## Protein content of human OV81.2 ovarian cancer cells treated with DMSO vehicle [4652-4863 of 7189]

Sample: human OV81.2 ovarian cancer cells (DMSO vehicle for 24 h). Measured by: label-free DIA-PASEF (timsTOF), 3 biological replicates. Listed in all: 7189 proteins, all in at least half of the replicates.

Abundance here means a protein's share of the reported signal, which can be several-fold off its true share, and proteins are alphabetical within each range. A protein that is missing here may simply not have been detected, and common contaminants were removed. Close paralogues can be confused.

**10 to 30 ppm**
Phosphatidylserine lipase ABHD16A (ABHD16A); Active breakpoint cluster region-related protein (ABR); Aftiphilin (AFTPH); Protein AHNAK2 (AHNAK2); Axin interactor, dorsalization-associated protein (AIDA); A-kinase anchor protein 9 (AKAP9); AP-4 complex subunit sigma-1 (AP4S1); Apoptotic protease-activating factor 1 (APAF1); E3 ubiquitin-protein ligase ARIH2 (ARIH2); Armadillo repeat-containing X-linked protein 3 (ARMCX3); Tether containing UBX domain for GLUT4 (ASPSCR1); Polyamine-transporting ATPase 13A3 (ATP13A3); Ataxin-7-like protein 3 (ATXN7L3); Late secretory pathway protein AVL9 homolog (AVL9); Galactosylgalactosylxylosylprotein 3-beta-glucuronosyltransferase 3 (B3GAT3); B-cell CLL/lymphoma 9-like protein (BCL9L); Bromodomain-containing protein 7 (BRD7); BRI3-binding protein (BRI3BP); Leydig cell tumor 10 kDa protein homolog (C19orf53); Calpain-5 (CAPN5); Carnosine N-methyltransferase (CARNMT1); Cell cycle progression protein 1 (CCPG1); Threonylcarbamoyladenosine tRNA methylthiotransferase (CDKAL1); Cerebellar degeneration-related protein 2-like (CDR2L); Centromere-associated protein E (CENPE); Centrosomal protein of 131 kDa (CEP131).
Ceramide synthase 4 (CERS4); Cilia- and flagella-associated protein 97 (CFAP97); Serine/threonine-protein kinase Chk1 (CHEK1); Charged multivesicular body protein 4c (CHMP4C); Chloride channel CLIC-like protein 1 (CLCC1); Conserved oligomeric Golgi complex subunit 3 (COG3); Conserved oligomeric Golgi complex subunit 4 (COG4); Collagen alpha-1(XII) chain (COL12A1); Ubiquinone biosynthesis O-methyltransferase, mitochondrial (COQ3); Carbamoyl-phosphate synthase [ammonia], mitochondrial (CPS1); Ceramide-1-phosphate transfer protein (CPTP); Alpha-catulin (CTNNAL1); Copper homeostasis protein cutC homolog (CUTC); Cytochrome P450 4F11 (CYP4F11); Dynactin subunit 4 (DCTN4); Putative ATP-dependent DNA helicase DDX11-like protein 8 (DDX11L8); Microprocessor complex subunit DGCR8 (DGCR8); Deoxyguanosine kinase, mitochondrial (DGUOK); DnaJ homolog subfamily B member 14 (DNAJB14); DnaJ homolog subfamily C member 15 (DNAJC15); DnaJ homolog subfamily C member 21 (DNAJC21); 2-(3-amino-3-carboxypropyl)histidine synthase subunit 1 (DPH1); Kinetochore-associated protein DSN1 homolog (DSN1); Dual specificity tyrosine-phosphorylation-regulated kinase 1A (DYRK1A); Elongator complex protein 2 (ELP2); Envoplakin (EVPL).
Fructosamine-3-kinase (FN3K); Fos-related antigen 1 (FOSL1); Fucose-1-phosphate guanylyltransferase (FPGT); Tissue alpha-L-fucosidase (FUCA1); FUN14 domain-containing protein 2 (FUNDC2); Gamma-aminobutyric acid receptor-associated protein-like 1 (GABARAPL1); GRIP and coiled-coil domain-containing protein 2 (GCC2); Geranylgeranyl pyrophosphate synthase (GGPS1); Glutaredoxin-1 (GLRX); Glycosyltransferase 8 domain-containing protein 2 (GLT8D2); Golgin subfamily A member 1 (GOLGA1); Glycerol-3-phosphate acyltransferase 3 (GPAT3); Genetic suppressor element 1 (GSE1); HAUS augmin-like complex subunit 7 (HAUS7); Histone deacetylase 7 (HDAC7); HEAT repeat-containing protein 5B (HEATR5B); Probable helicase with zinc finger domain (HELZ); SWI/SNF-related matrix-associated actin-dependent regulator of chromatin subfamily E member 1-related (HMG20B); High mobility group protein HMGI-C (HMGA2); HMG domain-containing protein 4 (HMGXB4); Homer protein homolog 3 (HOMER3); Heat shock factor protein 1 (HSF1); Transcription factor JunB (JUNB); KN motif and ankyrin repeat domain-containing protein 1 (KANK1); Keratinocyte-associated transmembrane protein 2 (KCT2); BTB/POZ domain-containing protein KCTD3 (KCTD3).
BTB/POZ domain-containing protein KCTD9 (KCTD9); Kelch-like protein 22 (KLHL22); Galectin-3 (LGALS3); Serine/threonine-protein kinase LMTK2 (LMTK2); Protein-lysine 6-oxidase (LOX); U7 snRNA-associated Sm-like protein LSm11 (LSM11); Acyl-coenzyme A thioesterase MBLAC2 (MBLAC2); Membrane-bound acylglycerophosphatidylinositol O-acyltransferase MBOAT7 (MBOAT7); Induced myeloid leukemia cell differentiation protein Mcl-1 (MCL1); Magnesium-dependent phosphatase 1 (MDP1); Mediator of RNA polymerase II transcription subunit 18 (MED18); Mediator of RNA polymerase II transcription subunit 22 (MED22); Mediator of RNA polymerase II transcription subunit 24 (MED24); Mediator of RNA polymerase II transcription subunit 31 (MED31); Mediator of RNA polymerase II transcription subunit 9 (MED9); Menin (MEN1); N(6)-adenosine-methyltransferase non-catalytic subunit METTL14 (METTL14); Alpha-1,3-mannosyl-glycoprotein 2-beta-N-acetylglucosaminyltransferase (MGAT1); Mid1-interacting protein 1 (MID1IP1); MIF4G domain-containing protein (MIF4GD); Malonyl-CoA decarboxylase, mitochondrial (MLYCD); Matrix metalloproteinase-14 (MMP14); Mortality factor 4-like protein 2 (MORF4L2); Multiple PDZ domain protein (MPDZ); rRNA methyltransferase 1, mitochondrial (MRM1); Male-specific lethal 1 homolog (MSL1).
NADH-ubiquinone oxidoreductase chain 5 (MT-ND5); Mitochondrial fission process protein 1 (MTFP1); Translation initiation factor IF-3, mitochondrial (MTIF3); N-alpha-acetyltransferase 35, NatC auxiliary subunit (NAA35); N-alpha-acetyltransferase 38, NatC auxiliary subunit (NAA38); NAD kinase (NADK); NADH dehydrogenase [ubiquinone] 1 alpha subcomplex subunit 12 (NDUFA12); Negative elongation factor E (NELFE); Nuclear transcription factor Y subunit gamma (NFYC); NmrA-like family domain-containing protein 1 (NMRAL1); Nurim (NRM); Protein FAN (NSMAF); 5'-nucleotidase domain-containing protein 3 (NT5DC3); Optic atrophy 3 protein (OPA3); Oxysterol-binding protein-related protein 10 (OSBPL10); Proton-activated chloride channel (PACC1); InaD-like protein (PATJ); Polycomb group RING finger protein 1 (PCGF1); mRNA (2'-O-methyladenosine-N(6)-)-methyltransferase (PCIF1); [Pyruvate dehydrogenase [acetyl-transferring]]-phosphatase 1, mitochondrial (PDP1); p53 and DNA damage-regulated protein 1 (PDRG1); Phosphatase and actin regulator 2 (PHACTR2); Protein PIMREG (PIMREG); Membrane-associated tyrosine- and threonine-specific cdc2-inhibitory kinase (PKMYT1); DNA-directed RNA polymerase II subunit RPB7 (POLR2G); DNA-directed RNA polymerase III subunit RPC5 (POLR3E).
Ribonuclease P/MRP protein subunit POP5 (POP5); POU domain, class 2, transcription factor 1 (POU2F1); Protein phosphatase 1F (PPM1F); Serine/threonine-protein kinase D2 (PRKD2); Protein PRR14L (PRR14L); Exopolyphosphatase PRUNE1 (PRUNE1); Protein tyrosine phosphatase type IVA 2 (PTP4A2); Ras-related protein Rab-7L1 (RAB29); Rab-3A-interacting protein (RAB3IP); Ras-related protein Rab-43 (RAB43); Ras-related protein Rab-5B (RAB5B); Ras-related protein Rab-8B (RAB8B); Guanine nucleotide exchange factor MSS4 (RABIF); Ral GTPase-activating protein subunit beta (RALGAPB); Ras-related protein Rap-1A (RAP1A); RB1-inducible coiled-coil protein 1 (RB1CC1); RNA-binding protein 4B (RBM4B); REST corepressor 3 (RCOR3); RAB11-binding protein RELCH (RELCH); E3 ubiquitin-protein ligase rififylin (RFFL); Rho-related GTP-binding protein RhoF (RHOF); Ribosomal oxygenase 1 (RIOX1); Receptor-interacting serine/threonine-protein kinase 2 (RIPK2); Retinitis pigmentosa 9 protein (RP9); RWD domain-containing protein 4 (RWDD4); Protein S100-A2 (S100A2).
Succinate dehydrogenase assembly factor 2, mitochondrial (SDHAF2); Signal peptidase complex catalytic subunit SEC11C (SEC11C); Probable helicase senataxin (SETX); Sphingosine-1-phosphate phosphatase 1 (SGPP1); Small glutamine-rich tetratricopeptide repeat-containing protein beta (SGTB); Signal-induced proliferation-associated 1-like protein 1 (SIPA1L1); Mitochondrial carnitine/acylcarnitine carrier protein (SLC25A20); Solute carrier family 26 member 6 (SLC26A6); Solute carrier family 2, facilitated glucose transporter member 3 (SLC2A3); Proton-coupled zinc antiporter SLC30A5 (SLC30A5); Zinc transporter 7 (SLC30A7); Sodium-driven chloride bicarbonate exchanger (SLC4A10); Anion exchange protein 2 (SLC4A2); Sodium/myo-inositol cotransporter (SLC5A3); Probable RNA polymerase II nuclear localization protein SLC7A6OS (SLC7A6OS); Sorting nexin-13 (SNX13); Sorting nexin-15 (SNX15); Sperm-associated antigen 1 (SPAG1); Cytospin-B (SPECC1); Osteopontin (SPP1); Serine/threonine-protein kinase 10 (STK10); Surfeit locus protein 6 (SURF6); Supervillin (SVIL); E3 ubiquitin-protein ligase synoviolin (SYVN1); TBC1 domain family member 31 (TBC1D31); Terminal nucleotidyltransferase 4B (TENT4B).
Transforming growth factor beta-1 proprotein (TGFB1); THAP domain-containing protein 11 (THAP11); THO complex subunit 1 (THOC1); Mitochondrial import inner membrane translocase subunit Tim10 B (TIMM10B); Mitochondrial import inner membrane translocase subunit Tim23 (TIMM23); Transmembrane emp24 domain-containing protein 1 (TMED1); Protein TMED8 (TMED8); Transmembrane protein 209 (TMEM209); Membralin (TMEM259); Transmembrane protein 87A (TMEM87A); Tumor necrosis factor alpha-induced protein 2 (TNFAIP2); Apoptosis-stimulating of p53 protein 2 (TP53BP2); Trafficking protein particle complex subunit 11 (TRAPPC11); Trafficking protein particle complex subunit 13 (TRAPPC13); Tripartite motif-containing protein 2 (TRIM2); E3 ubiquitin-protein ligase TRIM56 (TRIM56); Gamma-tubulin complex component 3 (TUBGCP3); Ubiquitin carboxyl-terminal hydrolase 36 (USP36); Ubiquitin carboxyl-terminal hydrolase 4 (USP4); Vezatin (VEZT); Actin nucleation-promoting factor WASL (WASL); WD repeat, SAM and U-box domain-containing protein 1 (WDSUB1); WD repeat domain phosphoinositide-interacting protein 2 (WIPI2); Protein yippee-like 5 (YPEL5); Palmitoyltransferase ZDHHC3 (ZDHHC3); Palmitoyltransferase ZDHHC5 (ZDHHC5).
Zinc finger C3H1 domain-containing protein (ZFC3H1); Zinc finger FYVE domain-containing protein 21 (ZFYVE21); Zinc finger protein 771 (ZNF771); Zinc finger protein 888 (ZNF888).